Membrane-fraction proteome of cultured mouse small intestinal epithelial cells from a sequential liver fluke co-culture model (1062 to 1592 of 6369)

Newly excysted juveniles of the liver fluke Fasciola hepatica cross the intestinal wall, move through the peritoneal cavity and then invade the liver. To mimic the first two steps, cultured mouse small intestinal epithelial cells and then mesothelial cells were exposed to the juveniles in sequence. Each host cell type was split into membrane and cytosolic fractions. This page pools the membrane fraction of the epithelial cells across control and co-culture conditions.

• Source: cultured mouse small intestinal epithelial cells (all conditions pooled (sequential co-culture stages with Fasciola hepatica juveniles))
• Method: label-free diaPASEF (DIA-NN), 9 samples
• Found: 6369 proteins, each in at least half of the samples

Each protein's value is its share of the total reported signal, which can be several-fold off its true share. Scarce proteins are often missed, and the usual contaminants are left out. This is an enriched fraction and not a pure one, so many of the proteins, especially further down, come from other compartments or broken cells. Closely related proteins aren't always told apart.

1062. Fads1 [Q920L1]	180 ppm
1063. Mrpl24 [Q9CQ06]	180 ppm
1064. Iqgap1 [Q9JKF1]	180 ppm
1065. Sf3a2 [Q62203]	180 ppm
1066. Nup62 [Q63850]	180 ppm
1067. Pgam5 [Q8BX10]	180 ppm
1068. Atad1 [Q9D5T0]	180 ppm
1069. Tpst2 [O88856]	180 ppm
1070. Snrpf [P62307]	180 ppm
1071. Bckdha [P50136]	180 ppm
1072. Farsb [Q9WUA2]	180 ppm
1073. Tmem11 [Q8BK08]	180 ppm
1074. Mospd2 [Q9CWP6]	180 ppm
1075. Prpf6 [Q91YR7]	180 ppm
1076. Pitrm1 [Q8K411]	180 ppm
1077. Bphl [Q8R164]	180 ppm
1078. Rpl39 [P62892]	180 ppm
1079. Mrpl4 [Q9DCU6]	180 ppm
1080. Atp2b1 [G5E829]	180 ppm
1081. Mtdh [Q80WJ7]	180 ppm
1082. Rps24 [P62849]	180 ppm
1083. Trmt10c [Q3UFY8]	180 ppm
1084. Gusb [P12265]	180 ppm
1085. Pdhx [Q8BKZ9]	180 ppm
1086. Pdlim7 [Q3TJD7]	180 ppm
1087. H1-0 [P10922]	180 ppm
1088. Idh2 [P54071]	180 ppm
1089. Smdt1 [Q9DB10]	180 ppm
1090. Lsm3 [P62311]	180 ppm
1091. Hdac2 [P70288]	180 ppm
1092. Psmc5 [P62196]	180 ppm
1093. Acp2 [P24638]	180 ppm
1094. Pgd [Q9DCD0]	180 ppm
1095. Comt [O88587]	180 ppm
1096. Rsl1d1 [Q8BVY0]	180 ppm
1097. Ace [P09470]	180 ppm
1098. Ddx46 [Q569Z5]	180 ppm
1099. Chp1 [P61022]	180 ppm
1100. Ccar1 [Q8CH18]	180 ppm
1101. Clpx [Q9JHS4]	180 ppm
1102. Mrpl37 [Q921S7]	170 ppm
1103. Itpr3 [P70227]	170 ppm
1104. Synpo [Q8CC35]	170 ppm
1105. Mrps5 [Q99N87]	170 ppm
1106. Hmgcl [P38060]	170 ppm
1107. Tubb6 [Q922F4]	170 ppm
1108. Fkbp3 [Q62446]	170 ppm
1109. Rpl37a [P61514]	170 ppm
1110. Dock4 [P59764]	170 ppm
1111. Csnk2b [P67871]	170 ppm
1112. Poglut1 [Q8BYB9]	170 ppm
1113. Nherf2 [Q9JHL1]	170 ppm
1114. Psmd12 [Q9D8W5]	170 ppm
1115. Emc1 [Q8C7X2]	170 ppm
1116. Rbm25 [B2RY56]	170 ppm
1117. Dync1li1 [Q8R1Q8]	170 ppm
1118. Mrto4 [Q9D0I8]	170 ppm
1119. Mrpl39 [Q9JKF7]	170 ppm
1120. Septin11 [Q8C1B7]	170 ppm
1121. Mta1 [Q8K4B0]	170 ppm
1122. Nme2 [Q01768]	170 ppm
1123. Gbf1 [Q6DFZ1]	170 ppm
1124. Sec13 [Q9D1M0]	170 ppm
1125. Tmem165 [P52875]	170 ppm
1126. Sec62 [Q8BU14]	170 ppm
1127. Atp6v1b2 [P62814]	170 ppm
1128. Rab4a [P56371]	170 ppm
1129. Jam3 [Q9D8B7]	170 ppm
1130. Smpd2 [O70572]	170 ppm
1131. Mrps6 [P58064]	170 ppm
1132. Mrps28 [Q9CY16]	170 ppm
1133. Rrs1 [Q9CYH6]	170 ppm
1134. Mgst1 [Q91VS7]	170 ppm
1135. Magoh/Magohb [P61327]	170 ppm
1136. Nptn [P97300]	170 ppm
1137. Dpysl2 [O08553]	170 ppm
1138. Mrps26 [Q80ZS3]	170 ppm
1139. Mthfd2 [P18155]	170 ppm
1140. Mycbp [Q9EQS3]	170 ppm
1141. Mrps10 [Q80ZK0]	170 ppm
1142. Psmc6 [P62334]	170 ppm
1143. Kif5b [Q61768]	170 ppm
1144. Scpep1 [Q920A5]	170 ppm
1145. Psmb5 [O55234]	170 ppm
1146. Ppt2 [O35448]	170 ppm
1147. Col8a1 [Q00780]	170 ppm
1148. Sf1 [Q64213]	170 ppm
1149. Ywhaq [P68254]	170 ppm
1150. Selp [Q01102]	170 ppm
1151. Nup43 [P59235]	170 ppm
1152. Uqcrq [Q9CQ69]	170 ppm
1153. Rer1 [Q9CQU3]	170 ppm
1154. Ddx54 [Q8K4L0]	170 ppm
1155. Rps27l [Q6ZWY3]	170 ppm
1156. Srrm2 [Q8BTI8]	170 ppm
1157. Cdc37 [Q61081]	170 ppm
1158. Chchd2 [Q9D1L0]	170 ppm, seen in 8 of 9
1159. Npm3 [Q9CPP0]	170 ppm
1160. Ptgs1 [P22437]	170 ppm
1161. Ywhab [Q9CQV8]	170 ppm
1162. Cnpy3 [Q9DAU1]	170 ppm
1163. Prps2 [Q9CS42]	170 ppm
1164. Fads2 [Q9Z0R9]	170 ppm
1165. Prpf31 [Q8CCF0]	170 ppm
1166. Slirp [Q9D8T7]	170 ppm
1167. Ccar2 [Q8VDP4]	170 ppm
1168. Ktn1 [Q61595]	170 ppm
1169. Tcirg1 [Q9JHF5]	170 ppm
1170. Alcam [Q61490]	170 ppm
1171. Stx6 [Q9JKK1]	170 ppm
1172. Afdn [Q9QZQ1]	170 ppm
1173. Fubp3 [A2AJ72]	170 ppm
1174. Grn [P28798]	170 ppm
1175. Nup58 [Q8R332]	170 ppm
1176. Nnt [Q61941]	160 ppm
1177. Ly6a [P05533]	160 ppm
1178. Eif3f [Q9DCH4]	160 ppm
1179. Pes1 [Q9EQ61]	160 ppm
1180. Pnpt1 [Q8K1R3]	160 ppm
1181. Vars1 [Q9Z1Q9]	160 ppm
1182. Set [Q9EQU5]	160 ppm
1183. Mogs [Q80UM7]	160 ppm
1184. Tbrg4 [Q91YM4]	160 ppm
1185. Ndufab1 [Q9CR21]	160 ppm
1186. Igfbp4 [P47879]	160 ppm
1187. Cd38 [P56528]	160 ppm
1188. Erap1 [Q9EQH2]	160 ppm
1189. Preb [Q9WUQ2]	160 ppm
1190. Sdhaf2 [Q8C6I2]	160 ppm
1191. Sumo2 [P61957]	160 ppm
1192. Mfsd10 [Q9D2V8]	160 ppm
1193. Npc1 [O35604]	160 ppm
1194. Elob [P62869]	160 ppm
1195. Get3 [O54984]	160 ppm
1196. Mrpl21 [Q9D1N9]	160 ppm
1197. Gpx1 [P11352]	160 ppm
1198. Copz1 [P61924]	160 ppm
1199. Trnt1 [Q8K1J6]	160 ppm
1200. Snx3 [O70492]	160 ppm
1201. Psmb6 [Q60692]	160 ppm
1202. Psmd7 [P26516]	160 ppm
1203. Lsp1 [P19973]	160 ppm
1204. Phf5a [P83870]	160 ppm
1205. Magt1 [Q9CQY5]	160 ppm
1206. Nenf [Q9CQ45]	160 ppm
1207. H2az1/H2az2 [P0C0S6]	160 ppm
1208. Crip2 [Q9DCT8]	160 ppm
1209. Lamtor3 [O88653]	160 ppm
1210. Tuba8 [Q9JJZ2]	160 ppm
1211. Acsl4 [Q9QUJ7]	160 ppm
1212. Bri3bp [Q8BXV2]	160 ppm
1213. Cad [B2RQC6]	160 ppm
1214. Tpp1 [O89023]	160 ppm
1215. Arcn1 [Q5XJY5]	160 ppm
1216. Atp6v1g1 [Q9CR51]	160 ppm
1217. Ldah [Q8BVA5]	160 ppm
1218. Cfl2 [P45591]	160 ppm
1219. Cttnbp2nl [Q99LJ0]	160 ppm
1220. Eif3d [O70194]	160 ppm
1221. Stx8 [O88983]	160 ppm
1222. Ranbp1 [P34022]	160 ppm
1223. Ptgr3 [Q8BGC4]	160 ppm
1224. Pls3 [Q99K51]	160 ppm
1225. Selenot [P62342]	160 ppm
1226. Sart1 [Q9Z315]	160 ppm
1227. Eif2s2 [Q99L45]	160 ppm
1228. Safb [D3YXK2]	160 ppm
1229. Csnk2a1 [Q60737]	160 ppm
1230. Mrpl40 [Q9Z2Q5]	160 ppm
1231. Ssr3 [Q9DCF9]	160 ppm
1232. Psmd1 [Q3TXS7]	160 ppm
1233. Prkar1a [Q9DBC7]	160 ppm
1234. Nfs1 [Q9Z1J3]	150 ppm
1235. Pip4p2 [Q9CZX7]	150 ppm
1236. Raver1 [Q9CW46]	150 ppm
1237. Eif4g2 [Q62448]	150 ppm
1238. Rpf2 [Q9JJ80]	150 ppm
1239. Mrpl22 [Q8BU88]	150 ppm
1240. Nptx1 [Q62443]	150 ppm
1241. Myh14 [Q6URW6]	150 ppm
1242. Adam10 [O35598]	150 ppm
1243. Picalm [Q7M6Y3]	150 ppm
1244. Dctn3 [Q9Z0Y1]	150 ppm
1245. Ndufb5 [Q9CQH3]	150 ppm
1246. Psmd2 [Q8VDM4]	150 ppm
1247. Isoc2a [P85094]	150 ppm
1248. Hibch [Q8QZS1]	150 ppm
1249. Ppp1r9b [Q6R891]	150 ppm
1250. Mrps18b [Q99N84]	150 ppm
1251. Brix1 [Q9DCA5]	150 ppm
1252. Uba1 [Q02053]	150 ppm
1253. Map1lc3a/Map1lc3b [Q91VR7]	150 ppm
1254. Gtpbp4 [Q99ME9]	150 ppm
1255. Cdc5l [Q6A068]	150 ppm
1256. Mrpl3 [Q99N95]	150 ppm
1257. Ehd3/Ehd1 [Q9QXY6]	150 ppm
1258. Snrpb2 [Q9CQI7]	150 ppm
1259. Arpc5l [Q9D898]	150 ppm
1260. Plaur [P35456]	150 ppm
1261. Glipr2 [Q9CYL5]	150 ppm
1262. Rpl22l1 [Q9D7S7]	150 ppm
1263. Sqle [P52019]	150 ppm
1264. Mlec [Q6ZQI3]	150 ppm
1265. Eci2 [Q9WUR2]	150 ppm
1266. Ugt1a7 [Q6ZQM8]	150 ppm
1267. Emc2 [Q9CRD2]	150 ppm
1268. Psmc4 [P54775]	150 ppm
1269. Strn [O55106]	150 ppm
1270. Abhd11 [Q8K4F5]	150 ppm
1271. Arf5 [P84084]	150 ppm
1272. Abcc1 [O35379]	150 ppm
1273. Htra2 [Q9JIY5]	150 ppm
1274. Slc7a1 [Q09143]	150 ppm
1275. Tuba3a/Tuba1a/Tuba1c [P05214]	150 ppm
1276. Cnbp [P53996]	150 ppm
1277. Ube2d3 [P61079]	150 ppm
1278. Acbd3 [Q8BMP6]	150 ppm
1279. Pdcd11 [Q6NS46]	150 ppm
1280. Mrpl23 [O35972]	150 ppm
1281. Tspan6 [O70401]	150 ppm
1282. Cand1 [Q6ZQ38]	150 ppm
1283. Yes1 [Q04736]	150 ppm
1284. Agps [Q8C0I1]	150 ppm
1285. Atp6v1h [Q8BVE3]	150 ppm
1286. Eif4e [P63073]	150 ppm
1287. Aaas [P58742]	150 ppm
1288. Pus1 [Q9WU56]	150 ppm
1289. Cyrib [Q921M7]	150 ppm
1290. Ptprk [P35822]	150 ppm
1291. Nedd4 [P46935]	150 ppm
1292. Fdft1 [P53798]	150 ppm
1293. Hdlbp [Q8VDJ3]	150 ppm
1294. Dars2 [Q8BIP0]	150 ppm
1295. Add1 [Q9QYC0]	150 ppm
1296. Utrn [E9Q6R7]	150 ppm
1297. Rplp1 [P47955]	150 ppm
1298. Col18a1 [P39061]	150 ppm
1299. Exosc5 [Q9CRA8]	150 ppm
1300. Rab8a [P55258]	150 ppm
1301. Rab9a [Q9R0M6]	150 ppm
1302. Mpst [Q99J99]	150 ppm
1303. Cbx3 [P23198]	150 ppm
1304. D2hgdh [Q8CIM3]	150 ppm
1305. Immt [Q8CAQ8]	150 ppm
1306. Bzw1 [Q9CQC6]	150 ppm
1307. Txnrd1 [Q9JMH6]	150 ppm
1308. Cisd1 [Q91WS0]	150 ppm
1309. Mrpl2 [Q9D773]	150 ppm
1310. Wars1 [P32921]	150 ppm
1311. Hebp1 [Q9R257]	150 ppm
1312. Ndufs7 [Q9DC70]	150 ppm
1313. Mrpl58 [Q8R035]	150 ppm
1314. Sub1 [P11031]	150 ppm
1315. Serpine1 [P22777]	140 ppm
1316. Niban2 [Q8R1F1]	140 ppm
1317. Dpm1 [O70152]	140 ppm
1318. Tia1/Tial1 [P52912]	140 ppm
1319. Lsm7 [Q9CQQ8]	140 ppm, seen in 8 of 9
1320. Lin7c [O88952]	140 ppm
1321. Stim1 [P70302]	140 ppm
1322. Galc [P54818]	140 ppm
1323. Sgpl1 [Q8R0X7]	140 ppm
1324. Ubxn4 [Q8VCH8]	140 ppm
1325. Clint1 [Q99KN9]	140 ppm
1326. Eppk1 [Q8R0W0]	140 ppm
1327. Dnajc8 [Q6NZB0]	140 ppm
1328. Aldh3a2 [P47740]	140 ppm
1329. Lsm6 [P62313]	140 ppm
1330. Psma3 [O70435]	140 ppm
1331. Ddx18 [Q8K363]	140 ppm
1332. Dpysl4 [O35098]	140 ppm
1333. Stt3b [Q3TDQ1]	140 ppm
1334. Golga5 [Q9QYE6]	140 ppm
1335. Ece1 [Q4PZA2]	140 ppm
1336. Actr1a [P61164]	140 ppm
1337. Mrpl47 [Q8K2Y7]	140 ppm
1338. Romo1 [P60603]	140 ppm
1339. Nup153 [E9Q3G8]	140 ppm
1340. Smtn [Q921U8]	140 ppm
1341. Sorbs2 [Q3UTJ2]	140 ppm
1342. Agpat1 [O35083]	140 ppm
1343. Plxna2 [P70207]	140 ppm
1344. Xpo1 [Q6P5F9]	140 ppm
1345. Cldn5 [O54942]	140 ppm
1346. Cav2 [Q9WVC3]	140 ppm
1347. Bnip1 [Q6QD59]	140 ppm
1348. Ndufs6 [P52503]	140 ppm
1349. Huwe1 [Q7TMY8]	140 ppm
1350. Mrpl9 [Q99N94]	140 ppm
1351. Bdh1 [Q80XN0]	140 ppm
1352. Rab3gap2 [Q8BMG7]	140 ppm
1353. Upf1 [Q9EPU0]	140 ppm
1354. Ftsj3 [Q9DBE9]	140 ppm
1355. Tm9sf1 [Q9DBU0]	140 ppm
1356. Eif5 [P59325]	140 ppm
1357. Tmco1 [Q921L3]	140 ppm
1358. Mtrex [Q9CZU3]	140 ppm
1359. Bckdk [O55028]	140 ppm
1360. Mrpl44 [Q9CY73]	140 ppm
1361. Tpt1 [P63028]	140 ppm
1362. Akr1b1 [P45376]	140 ppm
1363. Eif3h [Q91WK2]	140 ppm
1364. Ahcyl1 [Q80SW1]	140 ppm
1365. S100a4 [P07091]	140 ppm
1366. Fasn [P19096]	140 ppm
1367. Gars1 [Q9CZD3]	140 ppm
1368. Gja1 [P23242]	140 ppm
1369. Sigirr [Q9JLZ8]	140 ppm
1370. Rbm17 [Q8JZX4]	140 ppm
1371. Pelp1 [Q9DBD5]	140 ppm
1372. Lypla1 [P97823]	140 ppm
1373. Vps29 [Q9QZ88]	140 ppm
1374. Dbt [P53395]	140 ppm
1375. Pc [Q05920]	140 ppm
1376. Bola1 [Q9D8S9]	140 ppm
1377. Prpf40a [Q9R1C7]	140 ppm
1378. Hnrnpr [Q8VHM5]	140 ppm
1379. Clic4 [Q9QYB1]	140 ppm
1380. Atl2 [Q6PA06]	140 ppm
1381. Mpdu1 [Q9R0Q9]	140 ppm
1382. Nipsnap2 [O55126]	140 ppm
1383. Sod1 [P08228]	140 ppm
1384. Impdh2 [P24547]	140 ppm
1385. Vta1 [Q9CR26]	140 ppm
1386. Hdac1 [O09106]	140 ppm
1387. Mrpl43 [Q99N89]	140 ppm
1388. Xrn2 [Q9DBR1]	140 ppm
1389. Pacc1 [Q9D771]	140 ppm
1390. Prkch [P23298]	130 ppm
1391. Naca [P70670]	130 ppm
1392. Dctn1 [O08788]	130 ppm
1393. Ebna1bp2 [Q9D903]	130 ppm
1394. Golgb1 [E9PVZ8]	130 ppm
1395. Slc25a22 [Q9D6M3]	130 ppm
1396. Ssbp1 [Q9CYR0]	130 ppm
1397. Cpox [P36552]	130 ppm
1398. Iscu [Q9D7P6]	130 ppm
1399. Vti1b [O88384]	130 ppm
1400. Cbx1 [P83917]	130 ppm
1401. Wdr18 [Q4VBE8]	130 ppm
1402. Ppp1cc [P63087]	130 ppm
1403. Naglu [O88325]	130 ppm
1404. Cherp [Q8CGZ0]	130 ppm
1405. Mpc1 [P63030]	130 ppm
1406. Apobr [Q8VBT6]	130 ppm
1407. Skp1 [Q9WTX5]	130 ppm
1408. Pabpc4 [Q6PHQ9]	130 ppm
1409. Api5 [O35841]	130 ppm
1410. Atp6ap1 [Q9R1Q9]	130 ppm
1411. Ufl1 [Q8CCJ3]	130 ppm
1412. Flt4 [P35917]	130 ppm
1413. Gfm2 [Q8R2Q4]	130 ppm
1414. Cnot1 [Q6ZQ08]	130 ppm
1415. Adsl [P54822]	130 ppm
1416. Ndufa6 [Q9CQZ5]	130 ppm
1417. Mecr [Q9DCS3]	130 ppm
1418. Abcf2 [Q99LE6]	130 ppm
1419. Hcfc1 [Q61191]	130 ppm
1420. Snrnp40 [Q6PE01]	130 ppm
1421. Rpl38 [Q9JJI8]	130 ppm
1422. Efhd2 [Q9D8Y0]	130 ppm
1423. Dnm3 [Q8BZ98]	130 ppm
1424. Plod1 [Q9R0E2]	130 ppm
1425. Slc4a7 [Q8BTY2]	130 ppm
1426. Ubtf [P25976]	130 ppm
1427. Col4a2 [P08122]	130 ppm
1428. Prpf4 [Q9DAW6]	130 ppm
1429. Bcs1l [Q9CZP5]	130 ppm
1430. Arhgef2 [Q60875]	130 ppm
1431. Ubap2l [Q80X50]	130 ppm
1432. Cd109 [Q8R422]	130 ppm
1433. G6pdx [Q00612]	130 ppm
1434. G3bp2 [P97379]	130 ppm
1435. Mrps18a [Q99N85]	130 ppm
1436. RTRAF [Q9CQE8]	130 ppm
1437. Rabac1 [Q9Z0S9]	130 ppm
1438. Mrps30 [Q9D0G0]	130 ppm
1439. Raet1c [O08604]	130 ppm
1440. Mrpl13 [Q9D1P0]	130 ppm
1441. Mpc2 [Q9D023]	130 ppm
1442. Myo1b [P46735]	130 ppm
1443. Mrps21 [P58059]	130 ppm
1444. Mrpl53 [Q9D1H8]	130 ppm
1445. Acsl6 [Q91WC3]	130 ppm
1446. Maip1 [Q8BHE8]	130 ppm
1447. Sdhc [Q9CZB0]	130 ppm
1448. Eps15l1 [Q60902]	130 ppm
1449. Pfkl [P12382]	130 ppm
1450. Ndufaf7 [Q9CWG8]	130 ppm
1451. Asph [Q8BSY0]	130 ppm
1452. Psmb4 [P99026]	130 ppm
1453. Tspan9 [Q8BJU2]	130 ppm
1454. Ezr [P26040]	130 ppm
1455. Uqcrh [P99028]	130 ppm
1456. Acp6 [Q8BP40]	130 ppm
1457. Mrpl35 [Q9CQL6]	130 ppm
1458. Bcl2l1 [Q64373]	130 ppm
1459. Strap [Q9Z1Z2]	130 ppm
1460. Etf1 [Q8BWY3]	130 ppm
1461. Cdk9 [Q99J95]	130 ppm
1462. Atp7a [Q64430]	130 ppm
1463. Dstn [Q9R0P5]	130 ppm
1464. Ahctf1 [Q8CJF7]	130 ppm
1465. Tor1b [Q9ER41]	130 ppm
1466. Slc25a20 [Q9Z2Z6]	130 ppm
1467. Ergic2 [Q9CR89]	130 ppm
1468. Degs1 [O09005]	130 ppm
1469. Mrpl14 [Q9D1I6]	130 ppm
1470. Lsm8 [Q6ZWM4]	130 ppm
1471. Ergic3 [Q9CQE7]	130 ppm
1472. Mrpl46 [Q9EQI8]	130 ppm
1473. Rala [P63321]	130 ppm
1474. Ndufs3 [Q9DCT2]	130 ppm
1475. Src [P05480]	130 ppm
1476. Nup37 [Q9CWU9]	130 ppm
1477. Sdf2 [Q9DCT5]	130 ppm
1478. Ppp1r18 [Q8BQ30]	130 ppm
1479. Afap1l1 [Q8BZI0]	130 ppm
1480. Ppih [Q9D868]	130 ppm
1481. Atad3a [Q925I1]	130 ppm
1482. Anxa1 [P10107]	130 ppm
1483. Copg1 [Q9QZE5]	130 ppm
1484. Mia3 [Q8BI84]	130 ppm
1485. Dnm2 [P39054]	120 ppm
1486. Fkbp11 [Q9D1M7]	120 ppm
1487. Dut [Q9CQ43]	120 ppm
1488. Lpcat1 [Q3TFD2]	120 ppm
1489. Ptgs2 [Q05769]	120 ppm
1490. Slc25a10 [Q9QZD8]	120 ppm
1491. Mrps9 [Q9D7N3]	120 ppm
1492. Tmem120a [Q8C1E7]	120 ppm
1493. Wdfy1 [E9Q4P1]	120 ppm
1494. Akr1a1 [Q9JII6]	120 ppm
1495. Timm23 [Q9WTQ8]	120 ppm
1496. Atp6v1c1 [Q9Z1G3]	120 ppm
1497. Pfdn2 [O70591]	120 ppm
1498. Fut11 [Q8BHC9]	120 ppm
1499. Idi1 [P58044]	120 ppm
1500. Tars2 [Q3UQ84]	120 ppm
1501. Nsa2 [Q9CR47]	120 ppm
1502. Cobl [Q5NBX1]	120 ppm
1503. Dcaf8 [Q8N7N5]	120 ppm
1504. Cyb5r1 [Q9DB73]	120 ppm
1505. Tie1 [Q06806]	120 ppm
1506. Wdr26 [Q8C6G8]	120 ppm
1507. Tpbg [Q9Z0L0]	120 ppm
1508. Sar1b [Q9CQC9]	120 ppm
1509. Pdp1 [Q3UV70]	120 ppm
1510. Arhgap31 [A6X8Z5]	120 ppm
1511. Pdp2 [Q504M2]	120 ppm
1512. Pon2 [Q62086]	120 ppm
1513. Eif4h [Q9WUK2]	120 ppm
1514. Hnrnpul1 [Q8VDM6]	120 ppm
1515. Cds2 [Q99L43]	120 ppm
1516. Eif3i [Q9QZD9]	120 ppm
1517. Tpp2 [Q64514]	120 ppm
1518. Prps1 [Q9D7G0]	120 ppm
1519. Snx9 [Q91VH2]	120 ppm
1520. Larp4 [Q8BWW4]	120 ppm
1521. Mapre1 [Q61166]	120 ppm
1522. Armc10 [Q9D0L7]	120 ppm
1523. Abhd6 [Q8R2Y0]	120 ppm
1524. Fth1 [P09528]	120 ppm
1525. Hnrnpll [Q921F4]	120 ppm
1526. Srsf10 [Q9R0U0]	120 ppm
1527. Psat1 [Q99K85]	120 ppm
1528. Ebp [P70245]	120 ppm
1529. Far1 [Q922J9]	120 ppm
1530. Atxn2l [Q7TQH0]	120 ppm
1531. Eif3j1/Eif3j2 [Q3UGC7]	120 ppm
1532. Maob [Q8BW75]	120 ppm
1533. Coq9 [Q8K1Z0]	120 ppm
1534. Emc7 [Q9EP72]	120 ppm
1535. Dnttip2 [Q8R2M2]	120 ppm
1536. Cwc15 [Q9JHS9]	120 ppm
1537. Pum3 [Q8BKS9]	120 ppm
1538. Nipa1 [Q8BHK1]	120 ppm
1539. Glod4 [Q9CPV4]	120 ppm
1540. Nt5dc2 [A0A2I3BR81]	120 ppm
1541. Bax [Q07813]	120 ppm
1542. Plin3 [Q9DBG5]	120 ppm
1543. Abcc4 [E9Q236]	120 ppm
1544. Ccn2 [P29268]	120 ppm
1545. Synj2bp [Q9D6K5]	120 ppm
1546. P3h1 [Q3V1T4]	120 ppm
1547. Mtap [Q9CQ65]	120 ppm
1548. Kct2 [Q8K201]	120 ppm
1549. Gsr [P47791]	120 ppm
1550. Gadd45gip1 [Q9CR59]	120 ppm
1551. Samm50 [Q8BGH2]	120 ppm
1552. Mrpl41 [Q9CQN7]	120 ppm
1553. Dtymk [P97930]	120 ppm
1554. Arsb [P50429]	120 ppm
1555. Timm10 [P62073]	120 ppm
1556. Noc2l [Q9WV70]	120 ppm
1557. Mgat1 [P27808]	120 ppm
1558. Iars1 [Q8BU30]	120 ppm
1559. Hmgcr [Q01237]	120 ppm
1560. Ndufa8 [Q9DCJ5]	120 ppm
1561. Eif3m [Q99JX4]	120 ppm
1562. Vamp7 [P70280]	120 ppm
1563. Ap1g1 [P22892]	120 ppm
1564. Yipf3 [Q3UDR8]	120 ppm
1565. Scrib [Q80U72]	120 ppm
1566. Senp3 [Q9EP97]	120 ppm
1567. Stim2 [P83093]	120 ppm
1568. Mrpl55 [Q9CZ83]	120 ppm
1569. Luc7l2 [Q7TNC4]	120 ppm
1570. Sarnp [Q9D1J3]	120 ppm
1571. Capn2 [O08529]	120 ppm
1572. Fen1 [P39749]	120 ppm
1573. Ak1 [Q9R0Y5]	120 ppm
1574. Capns1 [O88456]	120 ppm
1575. Mrpl1 [Q99N96]	120 ppm
1576. Mrps35 [Q8BJZ4]	120 ppm
1577. P3h2 [Q8CG71]	120 ppm
1578. Rdx [P26043]	120 ppm
1579. Dguok [Q9QX60]	120 ppm
1580. Cybc1 [Q3TYS2]	110 ppm
1581. Psmd4 [O35226]	110 ppm
1582. Pdk1 [Q8BFP9]	110 ppm
1583. Bckdhb [Q6P3A8]	110 ppm
1584. Ecscr [Q3TZW0]	110 ppm
1585. Csde1 [Q91W50]	110 ppm
1586. Mcm3 [P25206]	110 ppm
1587. Hsd17b11 [Q9EQ06]	110 ppm
1588. Chchd3 [Q9CRB9]	110 ppm
1589. Mrpl33 [Q9CQP0]	110 ppm
1590. Abcb7 [Q61102]	110 ppm
1591. Pdcd10 [Q8VE70]	110 ppm
1592. Vps25 [Q9CQ80]	110 ppm